# Homo sapiens LNPEP Leucyl-cystinyl aminopeptidase (entries 1 to 237 of 949)

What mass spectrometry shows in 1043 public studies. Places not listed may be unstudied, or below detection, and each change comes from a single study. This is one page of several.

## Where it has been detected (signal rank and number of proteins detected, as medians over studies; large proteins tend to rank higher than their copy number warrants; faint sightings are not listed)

• occipital artery	#300 of 4200 (1 study)
• temporal artery	#310 of 4200 (1 study)
• bladder cancer cell lines	#340 of 4900 (1 study)
• adipocytes	#370 of 3700 (2 studies, 310 to 430)
• N/TERT-1 keratinocytes	#510 of 6900 (1 study)
• valve interstitial cells	#600 of 7600 (1 study)
• HBLAK cells	#360 of 2400 (1 study)
• synovial membrane	#640 of 7000 (1 study)
• lymphoblastoid cells	#480 of 3600 (2 studies, 410 to 550)
• proximal tubular epithelial cells	#650 of 6400 (1 study)
• pericytes (Homo sapiens with Human immunodeficiency virus 1 with Severe acute respiratory syndrome coronavirus 2)	#660 of 6500 (1 study)
• pericytes (Homo sapiens with Severe acute respiratory syndrome coronavirus 2)	#690 of 6500 (1 study)
• cholangiocytes	#740 of 7500 (1 study)
• OCI-Ly1 cells	#790 of 7900 (1 study)
• epidermis	#430 of 2300 (3 studies, 390 to 1100)
• MDA-MB-231-LM2 cells	#680 of 5600 (1 study)
• COR-L24 cells	#840 of 8500 (1 study)
• pericytes	#740 of 6500 (1 study)
• CD4+ T cells	#810 of 7700 (3 studies, 790 to 1400)
• D283 Med cells	#920 of 9600 (1 study)
• glioma stem cells	#810 of 7000 (3 studies, 550 to 1200)
• iPSC-derived cardioids	#650 of 4600 (1 study)
• TEX cells	#810 of 6800 (1 study)
• PEO1 cells	#780 of 6300 (1 study)
• placental villi (Homo sapiens with Zika virus)	#580 of 3200 (1 study)
• astrocytes (Homo sapiens with Severe acute respiratory syndrome coronavirus 2)	#760 of 5600 (1 study)
• astrocytes (Homo sapiens with Human immunodeficiency virus 1 with Severe acute respiratory syndrome coronavirus 2)	#770 of 5600 (1 study)
• subcutaneous adipose tissue	#590 of 3100 (4 studies, 310 to 1500)
• hepatic stellate cells	#850 of 6400 (1 study)
• placental villi	#600 of 3200 (1 study)
• SU.86.86 cells	#950 of 7900 (1 study)
• iPSC-derived microglia	#870 of 6500 (3 studies, 850 to 1500)
• NCI-H929 cells	#1000 of 8500 (1 study)
• SUIT-2.028 cells	#460 of 1700 (1 study)
• chorionic villi	#310 of 770 (1 study)
• craniopharyngioma	#690 of 3600 (1 study)
• OVCAR-3 cells	#1100 of 8700 (2 studies, 820 to 1400)
• NALM-6 cells	#1100 of 8100 (1 study)
• TT cells	#1100 of 8100 (1 study)
• skin mast cells	#660 of 2900 (1 study)
• Calu-3 cells	#1000 of 7400 (2 studies, 660 to 1400)
• kidney tubular epithelial cells	#1200 of 9200 (1 study)
• skin-derived mast cells	#790 of 4100 (1 study)
• 3D bone model	#720 of 3300 (1 study)
• adipose tissue mast cells	#680 of 3000 (1 study)
• Calu-3 cells (Homo sapiens with Severe acute respiratory syndrome coronavirus 2)	#1100 of 7400 (4 studies, 840 to 1500)
• glioblastoma stem cells	#700 of 2900 (2 studies, 370 to 1000)
• peripheral blood leukemia cells	#980 of 5600 (3 studies, 930 to 1000)
• epidermal keratinocytes	#760 of 3400 (2 studies, 510 to 1000)
• peripheral blood AML blasts	#990 of 5500 (1 study)
• ovarian clear cell carcinoma cells	#1100 of 6100 (1 study)
• sputum	#690 of 2600 (1 study)
• Capan-2 cells	#960 of 4900 (1 study)
• H4 cells	#980 of 5100 (1 study)
• thoracic aorta	#1100 of 6800 (1 study)
• bile duct	#940 of 4600 (1 study)
• KM12L4a cells	#1000 of 5600 (1 study)
• mesangial cells	#1200 of 6800 (1 study)
• cultured cancer cells	#1300 of 8300 (1 study)
• AML blasts	#1100 of 5800 (2 studies)
• chronic lymphocytic leukemia cells	#880 of 3800 (3 studies, 620 to 1200)
• bone marrow stromal stem cells	#870 of 3700 (1 study)
• MV4-11 cells	#1200 of 6300 (6 studies, 740 to 1800)
• tumor pericytes	#1100 of 5600 (1 study)
• OV231 cells	#1200 of 7200 (1 study)
• CD4+CCR6+ T cells	#1000 of 5000 (1 study)
• prostate tumor orthograft (Homo sapiens with Mus musculus)	#810 of 3000 (1 study)
• NUGC-4 cells	#720 of 2300 (1 study)
• LM2 cells	#1300 of 7400 (1 study)
• pancreatic cancer cells	#1200 of 6300 (3 studies, 600 to 1700)
• podocytes	#770 of 2700 (2 studies, 740 to 810)
• HMy2.C1R cells	#1300 of 7700 (1 study)
• T47D cells	#990 of 4300 (8 studies, middle half 780 to 1400)
• urothelial cells (Homo sapiens with BK polyomavirus)	#1300 of 7500 (1 study)
• H441 cells	#1300 of 7600 (3 studies, 1200 to 1600)
• urothelial cells	#1300 of 7500 (1 study)
• SNU-C5 cells (Homo sapiens with Escherichia coli)	#1500 of 9100 (1 study)
• patient-derived tumoroids	#1300 of 6600 (1 study)
• cultured adipocytes	#1200 of 6000 (1 study)
• AML cells	#1200 of 5800 (4 studies, 630 to 2000)
• A549-hACE2 cells (Homo sapiens with Severe acute respiratory syndrome coronavirus 2)	#1300 of 6700 (1 study)
• A549-hACE2 cells	#1300 of 6700 (1 study)
• RT-112 cells	#810 of 2600 (1 study)
• articular chondrocytes	#1400 of 7200 (1 study)
• osteoblasts	#1400 of 7100 (1 study)
• EGI-1 cells	#1200 of 5800 (1 study)
• NIH:OVCAR-3 cells	#1100 of 4900 (1 study)
• PSN1 cells	#1500 of 8900 (1 study)
• VCaP cells	#1300 of 6300 (2 studies, 1000 to 1600)
• SW1710 cells	#830 of 2500 (1 study)
• GSC456 glioblastoma stem cells	#1400 of 7000 (1 study)
• heart left ventricle	#1100 of 4300 (4 studies, 950 to 1600)
• bone marrow	#1000 of 3800 (2 studies, 700 to 1400)
• neuroepithelial stem cells	#940 of 3200 (1 study)
• CD8+ T cell clones	#890 of 2800 (1 study)
• CD4+ CAR-T cells	#1200 of 5100 (1 study)
• SNU-C5 cells	#1500 of 8000 (1 study)
• visceral adipose tissue	#820 of 2400 (2 studies, 670 to 960)
• endothelial cells	#1100 of 4300 (1 study)
• ARPE-19 cells	#1400 of 6600 (2 studies, 870 to 1900)
• HFF-1 cells (Homo sapiens with Human betaherpesvirus 5)	#1200 of 5100 (1 study)
• MKN45 cells	#840 of 2400 (1 study)
• CD34+ hematopoietic stem/progenitor cells	#1400 of 7000 (1 study)
• placenta barrier model	#1400 of 7000 (1 study)
• CD8+ CAR-T cells	#1400 of 6400 (1 study)
• kidney cortex	#1400 of 6200 (1 study)
• KYSE-270 cells	#1600 of 8300 (1 study)
• induced regulatory T cells	#1000 of 3500 (1 study)
• pelvis	#1300 of 5400 (1 study)
• GAMG cells	#1500 of 7000 (2 studies, 1200 to 1700)
• RC-K8 cells	#1500 of 7800 (1 study)
• SW1463 cells	#1600 of 8600 (1 study)
• low-density neutrophils	#990 of 3200 (1 study)
• ME-1 cells	#1300 of 5800 (1 study)
• BT12 cells	#850 of 2400 (1 study)
• cancer cell lines	#1400 of 6600 (1 study)
• MNT-1 cells	#1300 of 5800 (2 studies, 1100 to 1600)
• SK-BR-3 cells	#1300 of 5700 (2 studies, 810 to 1900)
• low-grade serous ovarian cancer cells	#1000 of 3400 (1 study)
• endothelial colony forming cells	#1600 of 8300 (1 study)
• MKL-1 cells (Homo sapiens with Merkel cell polyomavirus)	#1100 of 3900 (1 study)
• EA.hy926 cells	#1600 of 7900 (2 studies, 1100 to 2100)
• skin fibroblasts	#1200 of 4300 (8 studies, middle half 980 to 2000)
• T24 cells	#1400 of 6400 (2 studies, 1100 to 1800)
• KARPAS-45 cells	#1000 of 3400 (1 study)
• UMRC-2 cells	#880 of 2400 (1 study)
• AMO-1 cells	#1300 of 5300 (1 study)
• 1321N1 cells	#1900 of 11000 (1 study)
• Burkitt lymphoma tumor	#1300 of 4900 (1 study)
• macrophages	#1100 of 3600 (2 studies, 780 to 1400)
• SW480 cells	#1600 of 7400 (6 studies, 1200 to 3000)
• giant cell tumor of bone cells	#1500 of 7000 (1 study)
• CD34+ bone marrow cells	#1200 of 4100 (1 study)
• SGBS preadipocytes	#950 of 2600 (1 study)
• peripheral blood mononuclear cells	#1400 of 5900 (5 studies, 200 to 2400)
• low-grade serous ovarian carcinoma cell lines	#1400 of 5500 (1 study)
• NB1 cells	#1700 of 8300 (2 studies, 1700 to 1800)
• AsPC-1 cells	#1500 of 6700 (1 study)
• A549 cells (Homo sapiens with Simian adenovirus Y25 with Severe acute respiratory syndrome coronavirus 2)	#1500 of 6400 (1 study)
• naive B cells	#1100 of 3300 (2 studies)
• monocyte-derived dendritic cells	#870 of 2100 (1 study)
• cervical squamous cell carcinoma cells	#1500 of 6300 (1 study)
• cardiac fibroblasts	#1200 of 3900 (1 study)
• KM12C cells	#1600 of 6800 (1 study)
• LS180 cells	#2000 of 11000 (1 study)
• RCC4 cells	#1500 of 6300 (1 study)
• dermal microvascular endothelial cells	#1600 of 6700 (2 studies, 1300 to 1900)
• HFFF2 cells	#1600 of 6700 (1 study)
• pleura	#1400 of 5500 (1 study)
• A549 cells (Homo sapiens with Influenza A virus)	#1600 of 7100 (4 studies, 1300 to 2400)
• fibroblasts (Homo sapiens with Murine respirovirus)	#1600 of 7300 (1 study)
• Panc 10.05 cells	#1400 of 5500 (1 study)
• organotypic epidermis	#1600 of 6700 (1 study)
• pancreatic duct-like organoids	#1300 of 4200 (1 study)
• carotid atherosclerotic plaque	#1300 of 4400 (1 study)
• Hs 578T cells	#1500 of 5600 (2 studies, 1200 to 1800)
• Flp-In T-REx 293 cells	#1800 of 8300 (1 study)
• white matter	#1600 of 6900 (1 study)
• HCCLM3 cells	#1500 of 5800 (1 study)
• OKF6/TERT1 cells	#1300 of 4100 (1 study)
• Hs 766T cells	#1000 of 2700 (1 study)
• naive T cells	#1400 of 5400 (1 study)
• KM12 cells	#1500 of 5500 (2 studies, 960 to 2000)
• Ewing sarcoma cells	#1700 of 7300 (1 study)
• left ventricle	#1400 of 5000 (5 studies, 1100 to 2000)
• HFE145 cells	#970 of 2400 (1 study)
• LNCaP cells	#1500 of 6000 (7 studies, 590 to 1900)
• SNU-423 cells	#1600 of 6600 (1 study)
• renal proximal tubular epithelial cells	#1700 of 7500 (1 study)
• JJN-3 cells	#1900 of 8400 (1 study)
• fibroblasts	#1500 of 5700 (6 studies, 1000 to 1600)
• intermediate monocytes	#1300 of 4100 (1 study)
• KM12SM cells	#1700 of 6700 (1 study)
• astrocytes	#1400 of 4800 (2 studies, 730 to 2100)
• memory T cells	#1500 of 5500 (1 study)
• IGROV1 cells	#1500 of 5200 (1 study)
• NCI-H1568 cells	#1700 of 7200 (1 study)
• KBM-7 cells	#1800 of 7500 (1 study)
• renal proximal tubular epithelial cells (Homo sapiens with BK polyomavirus)	#1800 of 7500 (1 study)
• JeKo-1 cells	#1500 of 5500 (1 study)
• iPSC-derived astrocytes	#1700 of 6800 (4 studies, 410 to 2700)
• CuFi-5 cells	#1200 of 3700 (1 study)
• EOL-1 cells	#1600 of 5900 (1 study)
• activated CD4+ T cells	#1200 of 3400 (1 study)
• osteosarcoma cells	#1700 of 7100 (1 study)
• right ventricle myocardium	#1100 of 2600 (1 study)
• iPSC-derived cardiomyocytes	#1600 of 6000 (7 studies, 100 to 3400)
• cancer-associated fibroblasts	#1700 of 6700 (2 studies, 1600 to 1800)
• OMM2.3 cells	#1200 of 3300 (1 study)
• interventricular septum	#1500 of 5400 (1 study)
• leukemic stem/progenitor cells	#1900 of 7800 (1 study)
• ABC-1 cells	#1200 of 3300 (1 study)
• limbal epithelial stem cells	#1400 of 4100 (1 study)
• bronchial epithelial cells	#1600 of 5500 (1 study)
• blood outgrowth endothelial cells	#1900 of 8300 (1 study)
• A549 cells (Homo sapiens with Human adenovirus C serotype 5)	#1600 of 5600 (1 study)
• choroid plexus organoids	#1700 of 6300 (1 study)
• skin	#1300 of 3700 (7 studies, 260 to 2000)
• hCMEC/D3 cells	#1600 of 5500 (2 studies, 1100 to 2100)
• acute myeloid leukemia cells	#1400 of 4300 (1 study)
• Caco-2 cells (Homo sapiens with Severe acute respiratory syndrome coronavirus 2)	#1600 of 5200 (3 studies, 1400 to 2000)
• vertebra bone marrow	#1600 of 5400 (1 study)
• BT-549 cells	#1700 of 5900 (4 studies, 720 to 3100)
• RD cells	#1900 of 7700 (2 studies, 1800 to 2100)
• HT-1080 cells	#1700 of 6200 (4 studies, 1300 to 2100)
• liver sinusoidal endothelial cells	#1800 of 6800 (1 study)
• HFFF-TERT fibroblasts (Homo sapiens with Vaccinia virus)	#1800 of 6900 (2 studies, 1600 to 2100)
• DU145 cells	#1700 of 6200 (2 studies, 1700 to 1800)
• regulatory T cells	#1200 of 3100 (1 study)
• retinal pigment epithelium	#1900 of 7100 (1 study)
• ML-2 cells	#1700 of 5800 (1 study)
• bronchial epithelial cells (Homo sapiens with Severe acute respiratory syndrome-related coronavirus)	#1600 of 5400 (1 study)
• lung microvascular endothelial cells	#1500 of 4600 (1 study)
• HSMM-C3 cells	#1400 of 4100 (1 study)
• CD3+ T cells	#1200 of 3100 (1 study)
• peripheral blood leukocytes	#1400 of 4100 (1 study)
• placenta	#1000 of 2100 (2 studies, 900 to 1100)
• MOLT-16 cells	#1300 of 3400 (1 study)
• mobilized peripheral blood CD34+ cells	#2000 of 8300 (1 study)
• LOUCY cells	#1400 of 3600 (1 study)
• Caco-2 cells	#1600 of 5200 (5 studies, 1400 to 2200)
• lung adenocarcinoma cells	#1900 of 7100 (2 studies, 1800 to 2000)
• MDA-MB-231 cells	#1600 of 4800 (32 studies, middle half 990 to 1800)
• pancreatic cancer cell lines	#1300 of 3500 (1 study)
• dermis	#1100 of 2500 (2 studies, 460 to 1800)
• HPNE cells	#1600 of 4900 (1 study)
• brown adipocytes	#1300 of 3100 (1 study)
• N/TERT keratinocytes	#1600 of 4700 (1 study)
• LX-2 cells	#2000 of 7300 (2 studies, 1700 to 2200)
• synovial fibroblasts	#1800 of 6000 (1 study)
• MFM223 and MDA-MB-231 cells	#1900 of 6900 (1 study)
• OECM-1 cells	#1900 of 6700 (1 study)
• vertebra	#1700 of 5700 (1 study)
• SaOS-2 cells	#1700 of 5400 (2 studies, 1100 to 2300)
• Ramos cells	#1700 of 5500 (4 studies, 1000 to 2200)
• T cells	#1400 of 3900 (6 studies, 1200 to 2200)
• H1299 cells	#2000 of 7300 (3 studies, 1000 to 2300)